Title: PC 26:0_18:2

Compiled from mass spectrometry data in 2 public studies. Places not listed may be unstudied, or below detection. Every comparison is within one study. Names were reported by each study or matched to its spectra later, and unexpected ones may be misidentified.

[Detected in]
- skeletal muscle (Danio rerio) | 1 study
- ear skin (Mus musculus) | 1 study
- aerial parts (Oryza sativa) | 1 study
- aerial parts (Solanum melongena) | 1 study